Proteins of lipid droplets isolated from differentiated mouse 3T3-L1 adipocytes

3T3-L1 cells are a mouse embryonic fibroblast line that can be differentiated into fat-storing adipocytes. Lipid droplets were released by hypotonic homogenization, floated by centrifugation, washed through a sucrose and sodium carbonate gradient, delipidated and digested for proteomics. The study used this fraction to ask whether endothelial nitric oxide synthase sits on adipocyte lipid droplets, using perilipin as a droplet marker, caveolin-1 for caveolae and a mitochondrial protein as a contamination marker.

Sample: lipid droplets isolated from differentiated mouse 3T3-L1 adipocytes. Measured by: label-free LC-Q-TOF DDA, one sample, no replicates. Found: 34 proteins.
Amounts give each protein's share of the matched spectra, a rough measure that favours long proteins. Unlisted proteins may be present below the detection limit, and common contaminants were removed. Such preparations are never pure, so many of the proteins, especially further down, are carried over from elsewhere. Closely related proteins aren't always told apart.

• Acsl1	110000 ppm, known location: mitochondrion and peroxisome
• Plin1	74000 ppm, known location: endoplasmic reticulum and lipid droplet
• Pc	71000 ppm, known location: mitochondrion
• Atp5f1b	67000 ppm, known location: mitochondrion
• Gapdh	64000 ppm, known location: cytoplasm and cytosol
• Atp5f1a	52000 ppm, known location: mitochondrion and cell membrane
• Vim	48000 ppm, known location: cytoplasm and cytoskeleton
• Actb	45000 ppm, known location: cytoplasm and cytoskeleton
• Aldoa	45000 ppm, known location: cytoplasm and myofibril
• Mdh2	38000 ppm, known location: mitochondrion
• Slc25a5	29000 ppm, known location: mitochondrion and membrane
• H2bc4	29000 ppm, known location: nucleus and chromosome
• H4c1	29000 ppm, known location: nucleus and chromosome
• Hspa5	24000 ppm, known location: endoplasmic reticulum and melanosome
• P4hb	19000 ppm, known location: endoplasmic reticulum and melanosome
• Aco2	19000 ppm, known location: mitochondrion
• Serpinh1	19000 ppm, known location: endoplasmic reticulum
• Cs	17000 ppm, known location: mitochondrion
• Col6a3	17000 ppm
• Eef1a1	14000 ppm, known location: cytoplasm and nucleus
• Hspa9	14000 ppm, known location: mitochondrion and nucleus
• Cav1	14000 ppm, known location: Golgi and cell membrane
• Hspd1	12000 ppm, known location: mitochondrion
• H2ac4	12000 ppm, known location: nucleus and chromosome
• Cavin1	12000 ppm, known location: membrane and caveola
• Fabp4	12000 ppm, known location: cytoplasm and nucleus
• Ero1a	12000 ppm, known location: endoplasmic reticulum and Golgi
• H3-3a	12000 ppm, known location: nucleus and chromosome
• Ahnak	9500 ppm
• Hspe1	9500 ppm, known location: mitochondrion
• Acat1	9500 ppm, known location: mitochondrion
• Eno1	7100 ppm, known location: cytoplasm and cell membrane
• Tpi1	7100 ppm, known location: cytoplasm
• Hadha	7100 ppm, known location: mitochondrion

The long-chain acyl-CoA synthetase Acsl1 and the droplet coat protein perilipin-1 lead the list, as expected for adipocyte lipid droplets, and caveolin-1 and cavin-1 are also found. Mitochondrial enzymes such as pyruvate carboxylase, ATP synthase subunits and malate dehydrogenase are prominent, along with ER chaperones and histones, so the fraction carries organelles that contact or co-float with droplets. Values are each protein's share of the spectra in the sample, not absolute amounts.